# ANGPT2, Angiopoietin-2, Homo sapiens [O15123]

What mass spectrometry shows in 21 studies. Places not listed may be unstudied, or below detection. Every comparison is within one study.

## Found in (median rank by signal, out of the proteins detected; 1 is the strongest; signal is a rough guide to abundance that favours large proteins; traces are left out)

placenta barrier model [no. 700 of 7000 (1 study)]
dermal microvascular endothelial cells [no. 860 of 6500 (1 study)]
dermal lymphatic endothelial cells [no. 840 of 4600 (1 study)]
liver endothelial cells [no. 1200 of 8400 (1 study)]
chorionic villi [no. 650 of 1100 (2 studies, 440 to 870)]
blood outgrowth endothelial cells [no. 1800 of 8300 (1 study)]
placenta [no. 820 of 1600 (1 study)]
endothelial colony forming cells [no. 2000 of 8300 (1 study)]
iPSC-derived endothelial cells [no. 1800 of 6700 (1 study)]
pleura [no. 1800 of 5500 (1 study)]
liver sinusoidal endothelial cells [no. 2400 of 6800 (1 study)]
cardiac endothelial cells [no. 2700 of 8400 (1 study)]
HUVEC [no. 2600 of 7300 (2 studies, 1600 to 3500)]
internal thoracic artery endothelial cells [no. 1800 of 3000 (1 study)]
aortic endothelial cells [no. 2600 of 6100 (2 studies, 930 to 4300)]
umbilical vein endothelial cells [no. 2700 of 6200 (2 studies, 1700 to 3600)]
lung endothelial cells [no. 3200 of 8500 (1 study)]
coronary artery endothelial cells [no. 2800 of 4800 (2 studies, 2300 to 3200)]
kidney endothelial cells [no. 3800 of 8500 (1 study)]
brain endothelial cells [no. 4000 of 8500 (1 study)]

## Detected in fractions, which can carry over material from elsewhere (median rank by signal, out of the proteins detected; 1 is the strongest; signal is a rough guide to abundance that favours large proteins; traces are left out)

brain microvascular endothelial cells, extracellular vesicles [no. 380 of 1500 (1 study)]

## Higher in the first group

50 µM morphine (24 h) vs untreated — extracellular vesicles released by primary human brain microvascular endothelial cells grown in culture — 1.6× (n=3)
iPSC-derived endothelial cells (day 21) vs undifferentiated iPSCs — human iPSC-derived endothelial cells vs human induced pluripotent stem cells — quantified only in iEC (n=3)
10 nM R1881 vs ethanol vehicle — human LNCaP cells grown in charcoal-stripped serum medium — quantified only in R1881 (n=3)

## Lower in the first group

interferon gamma vs untreated — cultured human brain endothelial cells — 2× (n=3)
1% O2 vs 20% O2 for 7 days — primary human coronary artery endothelial cells cultured for 7 days — quantified only in 20% O2 (n=5)
rosiglitazone vs solvent control — adipocytes differentiated in culture from stromal vascular fraction cells of human subcutaneous adipose tissue — 5× (n=7)
laminar shear stress vs static — human umbilical vein endothelial cells (HUVEC) cultured under flow or static conditions — 2× (n=4)
laminar vs oscillatory shear stress — human umbilical vein endothelial cells (HUVEC) cultured under flow or static conditions — 1.8× (n=4)

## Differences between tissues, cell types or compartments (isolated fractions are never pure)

immortalized HCMEC/D3 cells vs primary HBMVEC — Homo sapiens — 3.9× lower (n=3)
HUVECs vs iPSCs — Homo sapiens — quantified only in HUVEC (n=3)